Relative abundance of small molecules in plasma of mice bearing WM3311 human melanoma xenografts on a control diet

These mice were immunocompromised hosts for WM3311 tumours, a human melanoma line that carries no BRAF or NRAS mutation. They ate a standard control diet, and blood plasma was drawn by cardiac puncture. A targeted triple-quadrupole kit quantified amino acids, amines, organic acids, fatty acids and bile acids.

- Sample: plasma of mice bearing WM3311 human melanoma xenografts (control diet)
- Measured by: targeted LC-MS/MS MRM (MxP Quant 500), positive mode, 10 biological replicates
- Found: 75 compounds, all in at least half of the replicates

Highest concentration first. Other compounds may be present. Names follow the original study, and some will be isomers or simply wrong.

| Rank | Compound |
| --- | --- |
| 1 | Lactic acid |
| 2 | Alanine |
| 3 | Glutamine |
| 4 | Taurine |
| 5 | Lysine |
| 6 | Glycine |
| 7 | Oleic acid |
| 8 | Valine |
| 9 | Leucine |
| 10 | Threonine |
| 11 | Serine |
| 12 | Arginine |
| 13 | Tryptophan |
| 14 | Succinic acid |
| 15 | Proline |
| 16 | Isoleucine |
| 17 | Tyrosine |
| 18 | Phenylalanine |
| 19 | Citrulline |
| 20 | Ornithine |
| 21 | Histidine |
| 22 | Glutamic acid |
| 23 | Methionine |
| 24 | Asparagine |
| 25 | Choline |
| 26 | Cysteine |
| 27 | Hippuric acid |
| 28 | Betaine |
| 29 | Linoleic acid |
| 30 | Aspartic acid |
| 31 | 2-Aminoadipic acid |
| 32 | Cystine |
| 33 | Indoxyl sulfate |
| 34 | trans-4-Hydroxyproline |
| 35 | Creatinine |
| 36 | Arachidonic acid |
| 37 | DHA |
| 38 | 2-Aminobutyric acid |
| 39 | FA 21:1 |
| 40 | p-Cresol sulfate |
| 41 | Serotonin |
| 42 | FA 20:2 |
| 43 | cis-Aconitic acid |
| 44 | Homocysteine |
| 45 | 1-Methylhistidine |
| 46 | Eicosatrienoic acid |
| 47 | Dimethylarginine |
| 48 | 3-Methylhistidine |
| 49 | Sarcosine |
| 50 | Spermidine |
| 51 | beta-Alanine |
| 52 | Histamine |
| 53 | Putrescine |
| 54 | Phenylacetylglycine |
| 55 | Methionine sulfoxide |
| 56 | Kynurenine |
| 57 | Homoarginine |
| 58 | Proline betaine |
| 59 | Taurocholic acid |
| 60 | Indoleacetic acid |
| 61 | Tauromuricholic acid |
| 62 | SDMA |
| 63 | EPA |
| 64 | Carnosine |
| 65 | Anserine |
| 66 | 5-Aminopentanoic acid |
| 67 | 3-Indolepropionic acid |
| 68 | GABA |
| 69 | Taurodeoxycholic acid |
| 70 | Tetradecanedioic acid |
| 71 | Deoxycholic acid |
| 72 | Cholic acid |
| 73 | 3-Aminobutyric acid |
| 74 | Trigonelline |
| 75 | Taurochenodeoxycholic acid |

Lactic acid has the largest share, with alanine, glutamine and taurine next. Cholic acid, deoxycholic acid and 3-aminobutyric acid were not detected.